## Caenorhabditis elegans C43H6.3 (ANK_REP_REGION domain-containing protein)

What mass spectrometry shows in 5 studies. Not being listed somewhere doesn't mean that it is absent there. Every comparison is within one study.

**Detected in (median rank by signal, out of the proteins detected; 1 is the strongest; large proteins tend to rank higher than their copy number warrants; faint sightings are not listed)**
- whole body — rank 2400 of 5100 (3 studies, 2000 to 2900)
- whole organism — rank 2400 of 4500 (1 study)
- larva — rank 2100 of 3300 (1 study)

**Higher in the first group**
- whole adult Caenorhabditis elegans worms fed E. coli HT115 | adult day 12 vs adult day 2, both control RNAi | 2× (n=5)